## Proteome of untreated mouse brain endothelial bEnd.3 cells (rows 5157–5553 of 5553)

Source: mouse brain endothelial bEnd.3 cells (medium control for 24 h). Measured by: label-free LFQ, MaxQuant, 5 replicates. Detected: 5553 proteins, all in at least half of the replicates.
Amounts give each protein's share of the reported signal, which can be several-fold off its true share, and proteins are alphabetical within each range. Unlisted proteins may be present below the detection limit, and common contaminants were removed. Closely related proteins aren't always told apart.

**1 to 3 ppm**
gene	protein name
Aagab	Alpha- and gamma-adaptin-binding protein p34
Abca1	Phospholipid-transporting ATPase ABCA1
Abhd13	Protein ABHD13
Abt1	Activator of basal transcription 1
Ace	Angiotensin-converting enzyme
Actbl2	Beta-actin-like protein 2
Aen	Apoptosis-enhancing nuclease
Agl	Glycogen debranching enzyme
Akap11	A kinase anchor protein 11
Alg11	GDP-Man:Man(3)GlcNAc(2)-PP-Dol alpha-1,2-mannosyltransferase
Als2	Alsin
Ammecr1	Nuclear protein AMMECR1
Anapc10	Anaphase-promoting complex subunit 10
Ankrd52	Serine/threonine-protein phosphatase 6 regulatory ankyrin repeat subunit C
Ap1ar	AP1AR
Ap1g2	AP-1 complex subunit gamma-like 2
Ap3m2	AP-3 complex subunit mu-2
Aplf	Aprataxin and PNK-like factor
Arhgap12	Rho GTPase-activating protein 12
Arid1b	AT-rich interactive domain-containing protein 1B
Arid5b	AT-rich interactive domain-containing protein 5B
Arih2	E3 ubiquitin-protein ligase ARIH2
Arl5a/Arl5b/Arl5c	ADP-ribosylation factor-like protein 5A
Ascc1	Activating signal cointegrator 1 complex subunit 1
Atad2b	ATPase family, AAA domain containing 2B
Atf7	Cyclic AMP-dependent transcription factor ATF-7
Atg9a	Autophagy-related protein 9A
Atm	Serine-protein kinase ATM
Atp11a	Phospholipid-transporting ATPase IH
Atp11b	Phospholipid-transporting ATPase IF
Atp9a	Probable phospholipid-transporting ATPase IIA
Atp9b	Probable phospholipid-transporting ATPase IIB
Atrn	Attractin
Atxn1	Ataxin-1
Bad	Bcl2-associated agonist of cell death
Bag4	BAG family molecular chaperone regulator 4
Baz2a	Bromodomain adjacent to zinc finger domain protein 2A
Bcl6b	B-cell CLL/lymphoma 6 member B protein
Brd7	Bromodomain-containing protein 7
Brd8	Bromodomain-containing protein 8
Brf1	Transcription factor IIIB 90 kDa subunit
Ca5b	Carbonic anhydrase 5B, mitochondrial
Calhm2	Calcium homeostasis modulator protein 2
Casp12	Caspase-12
Casp9	Caspase-9
Cbx8	Chromobox protein homolog 8
Ccdc127	Coiled-coil domain-containing protein 127
Ccdc9	Coiled-coil domain-containing protein 9
Ccdc9b	Coiled-coil domain-containing protein 9B
Ccser2	Serine-rich coiled-coil domain-containing protein 2
Cd55/Cd55b	Complement decay-accelerating factor, GPI-anchored
Cd82	CD82 antigen
Cdan1	Codanin-1
Ceacam1/Ceacam2	Cell adhesion molecule CEACAM1
Cep250	Centrosome-associated protein CEP250
Cep41	Centrosomal protein of 41 kDa
Cep68	Centrosomal protein of 68 kDa
Cetn3	Centrin-3
Cfap418	Cilia- and flagella-associated protein 418
Chac2	Putative glutathione-specific gamma-glutamylcyclotransferase 2
Chd2	Chromodomain-helicase-DNA-binding protein 2
Chrac1	Chromatin accessibility complex protein 1
Clasrp	CLK4-associating serine/arginine rich protein
Cldnd1	Claudin domain-containing protein 1
Clk3	Dual specificity protein kinase CLK3
Cln5	Bis(monoacylglycero)phosphate synthase CLN5
Cnot6	CCR4-NOT transcription complex subunit 6
Cobl	Protein cordon-bleu
Coq7	NADPH-dependent 3-demethoxyubiquinone 3-hydroxylase, mitochondrial
Ctif	CBP80/20-dependent translation initiation factor
Cutc	Copper homeostasis protein cutC homolog
Dap	Death-associated protein 1
Dcaf1	DDB1- and CUL4-associated factor 1
Dctd	Deoxycytidylate deaminase
Dcun1d3	DCN1-like protein 3
Ddx59	Probable ATP-dependent RNA helicase DDX59
Depdc5	GATOR1 complex protein DEPDC5
Dgka	Diacylglycerol kinase alpha
Dhcr7	7-dehydrocholesterol reductase
Dhrs11	Dehydrogenase/reductase SDR family member 11
Dmtn	Dematin
Dnaaf10	Dynein axonemal assembly factor 10
Dnajb2	DnaJ homolog subfamily B member 2
Dnajc14	DnaJ homolog subfamily C member 14
Dnajc17	DnaJ homolog subfamily C member 17
Dolpp1	Dolichyldiphosphatase 1
Dph1	2-(3-amino-3-carboxypropyl)histidine synthase subunit 1
DSCC1	Sister chromatid cohesion protein DCC1
Dstyk	Dual serine/threonine and tyrosine protein kinase
Dtx3	Probable E3 ubiquitin-protein ligase DTX3
Dvl2	Segment polarity protein dishevelled homolog DVL-2
Eef1akmt4/Eef1akmt4-Ece2	EEF1A lysine methyltransferase 4
Efr3b	Protein EFR3 homolog B
Egfl7	Epidermal growth factor-like protein 7
Eif4ebp1	Eukaryotic translation initiation factor 4E-binding protein 1
Erf	ETS domain-containing transcription factor ERF
Erich1	Glutamate rich 1
Esrra	Steroid hormone receptor ERR1
Etfrf1	Electron transfer flavoprotein regulatory factor 1
Extl2	Exostosin-like 2
Extl3	Exostosin-like 3
Eya3	Protein phosphatase EYA3
Fahd2a	Oxaloacetate tautomerase Fahd2a, mitochondrial
Fam118a	Protein FAM118A
Fam118b	Protein FAM118B
Fam43a	Protein FAM43A
Fam76a	Protein FAM76A
Fastkd2	FAST kinase domain-containing protein 2, mitochondrial
Fbh1	F-box DNA helicase 1
Fbxl20	F-box/LRR-repeat protein 20
Fbxw11	F-box/WD repeat-containing protein 11
Fig4	Polyphosphoinositide phosphatase
Foxred1	FAD-dependent oxidoreductase domain-containing protein 1
Frmd6	FERM domain-containing protein 6
Furin	Furin
Fzd6	Frizzled-6
Galc	Galactocerebrosidase
Gatad1	GATA zinc finger domain-containing protein 1
Gfod2	Glucose-fructose oxidoreductase domain-containing protein 2
Ggta1	N-acetyllactosaminide alpha-1,3-galactosyltransferase
Gja1	Gap junction alpha-1 protein
Glt8d1	Glycosyltransferase 8 domain-containing protein 1
Gpatch1	G patch domain-containing protein 1
Gpatch4	G patch domain-containing protein 4
Gpr180	Integral membrane protein GPR180
Gpr89	Golgi pH regulator
Gtf2h4	General transcription factor IIH subunit 4
Gtpbp10	GTP-binding protein 10
Gxylt1	Glucoside xylosyltransferase 1
Haghl	Hydroxyacylglutathione hydrolase-like protein
Haus4	HAUS augmin-like complex subunit 4
Hcfc2	Host cell factor 2
Hemk2	Methyltransferase HEMK2
Higd1a	HIG1 domain family member 1A, mitochondrial
Hus1	Checkpoint protein HUS1
Ifrd2	Interferon-related developmental regulator 2
Il3ra	Interleukin-3 receptor subunit alpha
Ino80c	INO80 complex subunit C
Ipo13	Importin-13
Isg20	Interferon-stimulated gene 20 kDa protein
Itfg2	KICSTOR complex protein ITFG2
Itga4	Integrin alpha-4
Itprip	Inositol 1,4,5-trisphosphate receptor-interacting protein
Jmjd1c	Probable JmjC domain-containing histone demethylation protein 2C
Kalrn	Kalirin
Kat8	Histone acetyltransferase KAT8
Kbtbd4	Kelch repeat and BTB domain-containing protein 4
Kct2	Keratinocyte-associated transmembrane protein 2
Kdm4a	Lysine-specific demethylase 4A
Kdm5b	Lysine-specific demethylase 5B
Khdc4	KH homology domain-containing protein 4
Kif13a	Kinesin-like protein KIF13A
Klhl11	Kelch-like protein 11
Klhl4	Kelch-like 4
Kmt2d	Histone-lysine N-methyltransferase 2D
Kptn	KICSTOR complex protein kaptin
Lpgat1	Acyl-CoA:lysophosphatidylglycerol acyltransferase 1
Lpin3	Phosphatidate phosphatase LPIN3
Lss	Lanosterol synthase
Mamld1	Mastermind-like domain-containing protein 1
Map2k5	Dual specificity mitogen-activated protein kinase kinase 5
Map2k7	Dual specificity mitogen-activated protein kinase kinase 7
Mapda	N6-Methyl-AMP deaminase
Marf1	Meiosis regulator and mRNA stability factor 1
Mcc	Mutated in colorectal cancers
Med10	Mediator of RNA polymerase II transcription subunit 10
Med25	Mediator of RNA polymerase II transcription subunit 25
Med8	Mediator of RNA polymerase II transcription subunit 8
Mettl6	tRNA N(3)-cytidine methyltransferase METTL6
Mfn2	Mitofusin-2
Mfsd8	Major facilitator superfamily domain-containing protein 8
Mgrn1	E3 ubiquitin-protein ligase MGRN1
Mical2	[F-actin]-monooxygenase MICAL2
Mindy2	Ubiquitin carboxyl-terminal hydrolase MINDY-2
Mon1a	Vacuolar fusion protein MON1 homolog A
Msantd2	Myb/SANT-like DNA-binding domain-containing protein 2
Mtmr1	Phosphatidylinositol-3-phosphate phosphatase MTMR1
Mtr	Methionine synthase
Mvb12b	Multivesicular body subunit 12B
Myl6b	Myosin light chain 6B
N4bp2l2	NEDD4-binding protein 2-like 2
N4bp3	NEDD4-binding protein 3
Ncapg2	Condensin-2 complex subunit G2
Ncaph2	Condensin-2 complex subunit H2
Ncor1	Nuclear receptor corepressor 1
Ndufaf6	NADH dehydrogenase (ubiquinone) complex I, assembly factor 6
Nepro	Nucleolus and neural progenitor protein
Nfatc1	Nuclear factor of activated T-cells, cytoplasmic 1
Nhsl3	NHS-like protein 3
Nme4	Nucleoside diphosphate kinase, mitochondrial
Nme6	Nucleoside diphosphate kinase 6
Nme7	Nucleoside diphosphate kinase homolog 7
Nmnat1	Nicotinamide/nicotinic acid mononucleotide adenylyltransferase 1
Noa1	Nitric oxide-associated protein 1
Nptx1	Neuronal pentraxin-1
Nsd3	Histone-lysine N-methyltransferase NSD3
Nsmaf	Protein FAN
Nsmce1	Non-structural maintenance of chromosomes element 1 homolog
Nsmce3	Non-structural maintenance of chromosomes element 3 homolog
Nsrp1	Nuclear speckle splicing regulatory protein 1
Nsun5	28S rRNA (cytosine-C(5))-methyltransferase
Nus1	Dehydrodolichyl diphosphate synthase complex subunit Nus1
Nusap1	Nucleolar and spindle-associated protein 1
Oma1	Metalloendopeptidase OMA1, mitochondrial
Oxsm	3-oxoacyl-[acyl-carrier-protein] synthase, mitochondrial
P3h4	Endoplasmic reticulum protein SC65
Pacs2	Phosphofurin acidic cluster sorting protein 2
Pals2	Protein PALS2
Pan2	PAN2-PAN3 deadenylation complex catalytic subunit Pan2
Pank2	Pantothenate kinase 2, mitochondrial
Pank3/Pank1	Pantothenate kinase 3
Pank4	4'-phosphopantetheine phosphatase
Paox	Peroxisomal N(1)-acetyl-spermine/spermidine oxidase
Parp2	Poly [ADP-ribose] polymerase 2
Pars2	Probable proline--tRNA ligase, mitochondrial
Pcdh12	Protocadherin-12
Pcif1	mRNA (2'-O-methyladenosine-N(6)-)-methyltransferase
Pcmtd2	Protein-L-isoaspartate O-methyltransferase domain-containing protein 2
Pdzd11	PDZ domain-containing protein 11
Pex13	Peroxisomal membrane protein PEX13
Pfn2	Profilin-2
Phf10	PHD finger protein 10
Pigh	Phosphatidylinositol N-acetylglucosaminyltransferase subunit H
Pigx	GPI alpha-1,4-mannosyltransferase I, stabilizing subunit
Pikfyve	1-phosphatidylinositol 3-phosphate 5-kinase
Pkd2	Polycystin-2
Plcd3	1-phosphatidylinositol 4,5-bisphosphate phosphodiesterase delta-3
Plekhf2	Pleckstrin homology domain-containing family F member 2
Plekhm2	Pleckstrin homology domain-containing family M member 2
Pnisr	Arginine/serine-rich protein PNISR
Polr3a	DNA-directed RNA polymerase
Polr3b	DNA-directed RNA polymerase III subunit RPC2
Pomgnt1	Protein O-linked-mannose beta-1,2-N-acetylglucosaminyltransferase 1
Pou2f1	POU domain, class 2, transcription factor 1
Pptc7	Protein phosphatase PTC7 homolog
Prkca/Prkcb	Protein kinase C alpha type
Prxl2a	Peroxiredoxin-like 2A
Ptar1	Protein prenyltransferase alpha subunit repeat containing 1
Pwwp3a	PWWP domain-containing DNA repair factor 3A
Q91WD4	UPF0415 protein C7orf25 homolog
Q9D7E4	UPF0449 protein C19orf25 homolog
Qrsl1	Glutamyl-tRNA(Gln) amidotransferase subunit A, mitochondrial
R3hdm4	R3H domain-containing protein 4
Rad54l2	Helicase ARIP4
Rapgef5	Rap guanine nucleotide exchange factor 5
Rb1cc1	RB1-inducible coiled-coil protein 1
Rbm12b1/Rbm12b2	RNA-binding protein 12B-A
Recql	ATP-dependent DNA helicase Q1
Rft1	Man(5)GlcNAc(2)-PP-dolichol translocation protein RFT1
Rgs12	Regulator of G-protein signaling 12
Ric8b	Chaperone Ric-8B
Rictor	Rapamycin-insensitive companion of mTOR
Rilp	Rab-interacting lysosomal protein
Ring1	E3 ubiquitin-protein ligase RING1
Rnf181	E3 ubiquitin-protein ligase RNF181
rp9	Retinitis pigmentosa 9 protein homolog
Rprd1a	Regulation of nuclear pre-mRNA domain-containing protein 1A
Rpusd2	Pseudouridylate synthase RPUSD2
Rtf2	Replication termination factor 2
Selenbp2/Selenbp1	Selenium-binding protein 2
Sephs2	Selenide, water dikinase 2
Sestd1	SEC14 domain and spectrin repeat-containing protein 1
Sfxn2	Sideroflexin-2
Sgk2/Sgk3	Serine/threonine-protein kinase Sgk2
Sgsh	Heparan N-sulfatase
Sh3bp5	SH3 domain-binding protein 5
Siae	Sialate O-acetylesterase
Sirt1	NAD-dependent protein deacetylase sirtuin-1
Slc10a7	Sodium/bile acid cotransporter 7
Slc20a2	Sodium-dependent phosphate transporter 2
Slc25a15	Mitochondrial ornithine transporter 1
Slc25a30	Kidney mitochondrial carrier protein 1
Slc30a4	Probable proton-coupled zinc antiporter SLC30A4
Slc30a6	Zinc transporter 6
Slc7a6	Y+L amino acid transporter 2
Slc9a1	Sodium/hydrogen exchanger 1
Smap2	Stromal membrane-associated protein 2
Smarcal1	SWI/SNF-related matrix-associated actin-dependent regulator of chromatin subfamily A-like protein 1
Smc5	Structural maintenance of chromosomes protein 5
Smg5	Nonsense-mediated mRNA decay factor SMG5
Smim7	Small integral membrane protein 7
Smpdl3a	Cyclic GMP-AMP phosphodiesterase SMPDL3A
Snx16	Sorting nexin-16
Snx30	Sorting nexin-30
Spata13	Spermatogenesis associated 13
Spc25	Kinetochore protein Spc25
Spin1/Spin2c	Spindlin-1
Sqle	Squalene monooxygenase
Srgap1	SLIT-ROBO Rho GTPase-activating protein 1
Srr	Serine racemase
St3gal2	CMP-N-acetylneuraminate-beta-galactosamide-alpha-2,3-sialyltransferase 2
St8sia6	Alpha-2,8-sialyltransferase 8F
Stard4	StAR-related lipid transfer protein 4
Steep1	STING ER exit protein
Stk38l	Serine/threonine-protein kinase 38-like
Stx3	Syntaxin-3
Suds3	Sin3 histone deacetylase corepressor complex component SDS3
Swi5	DNA repair protein SWI5 homolog
Syngr3	Synaptogyrin-3
Taf1	Transcription initiation factor TFIID subunit 1
Taf4	TATA-box binding protein associated factor 4
Tbc1d22b	TBC1 domain family, member 22B
Tcaf1	TRPM8 channel-associated factor 1
Tep1	Telomerase protein component 1
Tgfbrap1	Transforming growth factor-beta receptor-associated protein 1
Thap11	THAP domain-containing protein 11
Them6	Protein THEM6
Timp2	Metalloproteinase inhibitor 2
Tinagl1	Tubulointerstitial nephritis antigen-like
Tipin	TIMELESS-interacting protein
Tlr3	Toll-like receptor 3
Tmem120b	Transmembrane protein 120B
Tmem158	Transmembrane protein 158
Tnk2	Activated CDC42 kinase 1
Trappc10	Trafficking protein particle complex subunit 10
Trim12c	Tripartite motif-containing 12C
Trim2	Tripartite motif-containing protein 2
Trim24	Transcription intermediary factor 1-alpha
Trub1	Pseudouridylate synthase TRUB1
Tsc1	Hamartin
Ttf1	Transcription termination factor 1
Tubgcp6	Gamma-tubulin complex component 6
Tut4	Terminal uridylyltransferase 4
Ubl3	Ubiquitin-like protein 3
Uros	Uroporphyrinogen-III synthase
Usp32	Ubiquitin carboxyl-terminal hydrolase 32
Uvssa	UV-stimulated scaffold protein A
Vps72	Vacuolar protein sorting-associated protein 72 homolog
Vps8	Vacuolar protein sorting-associated protein 8 homolog
Wdr13	WD repeat-containing protein 13
Wdr19	WD repeat-containing protein 19
Wdr41	WD repeat-containing protein 41
Wdr45	WD repeat domain phosphoinositide-interacting protein 4
Wdr7	WD repeat-containing protein 7
Wdr73	Integrator complex assembly factor WDR73
Wwtr1	WW domain-containing transcription regulator protein 1
Yeats2	YEATS domain-containing protein 2
Yju2	Splicing factor YJU2
Zc2hc1a	Zinc finger C2HC domain-containing protein 1A
Zc3hav1l	Zinc finger CCCH-type antiviral protein 1-like
Zer1	Protein zer-1 homolog
Zfand2b	AN1-type zinc finger protein 2B
Zfp644	Zinc finger protein 644
Zftraf1	Zinc finger TRAF-type-containing protein 1
Zfyve16	Zinc finger FYVE domain-containing protein 16
Zfyve27	Protrudin
Zhx2	Zinc fingers and homeoboxes protein 2
Zmynd8	Zinc finger, MYND-type containing 8
Znf277	Zinc finger protein 277
Znf318	Zinc finger protein 318
Znf329	Zinc finger protein 329
Znf787/Zfp27	Zinc finger protein 787
Znf800	Zinc finger protein 800
Zswim8	Zinc finger SWIM domain-containing protein 8

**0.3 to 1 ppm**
symbol	name
Adgrl3	Latrophilin-3
Anpep	Aminopeptidase N
Brd9	Bromodomain-containing protein 9
C9orf72	Guanine nucleotide exchange factor C9orf72 homolog
Card10	Caspase recruitment domain-containing protein 10
Castor2	Cytosolic arginine sensor for mTORC1 subunit 2
Chil4/Chil3	Chitinase-like protein 4
Cyb5r4	Cytochrome b5 reductase 4
Dop1b	Protein DOP1B
Ero1b	ERO1-like protein beta
Fermt3	Fermitin family homolog 3
Ift81	Intraflagellar transport protein 81 homolog
Med13/Med13l	Mediator of RNA polymerase II transcription subunit 13
Met	Hepatocyte growth factor receptor
Mettl14	N(6)-adenosine-methyltransferase non-catalytic subunit METTL14
Mical3	[F-actin]-monooxygenase MICAL3
Mul1	Mitochondrial ubiquitin ligase activator of NFKB 1
Ndufaf1	Complex I intermediate-associated protein 30, mitochondrial
Pgap1	GPI inositol-deacylase
Pias4	E3 SUMO-protein ligase PIAS4
Pik3r6	Phosphoinositide 3-kinase regulatory subunit 6
Ppp1r12b	Protein phosphatase 1 regulatory subunit 12B
Prr12	Proline-rich protein 12
R3hcc1	R3H and coiled-coil domain-containing protein 1
Ranbp6	Ran-binding protein 6
Rapgef3	Rap guanine nucleotide exchange factor 3
Rc3h2	Roquin-2
Reps2	RalBP1-associated Eps domain-containing protein 2
Rnf34	E3 ubiquitin-protein ligase RNF34
Setd6	N-lysine methyltransferase SETD6
Slc2a9	Solute carrier family 2, facilitated glucose transporter member 9
Stard3	StAR-related lipid transfer protein 3
Tab2	TGF-beta-activated kinase 1 and MAP3K7-binding protein 2
Tha1	L-threonine aldolase
Ttc13	Tetratricopeptide repeat domain 13
Ttc17	Tetratricopeptide repeat protein 17
Urgcp	Up-regulator of cell proliferation
Zfp62	Zinc finger protein 62
Zgpat	Zinc finger CCCH-type with G patch domain-containing protein
Znf280d	Zinc finger protein 280D
Znf592	Zinc finger protein 592
Znf703/Znf503	Zinc finger protein 703
Znhit2	Zinc finger HIT domain-containing protein 2